Drosophila melanogaster CG9588 26S proteasome non-ATPase regulatory subunit 9

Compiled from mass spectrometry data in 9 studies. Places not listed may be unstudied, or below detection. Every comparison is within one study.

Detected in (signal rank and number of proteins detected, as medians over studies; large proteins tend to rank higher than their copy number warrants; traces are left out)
testis | rank 610 of 5700 (1 study)
preblastoderm embryo extract | rank 980 of 2500 (1 study)
S2R+ cells | rank 1400 of 4200 (1 study)
prepupa | rank 1900 of 6900 (1 study)
larva | rank 1900 of 5100 (2 studies, 1700 to 2200)
whole body | rank 2700 of 4900 (2 studies, 2100 to 3300)
head | rank 3100 of 5300 (3 studies, 2500 to 4800)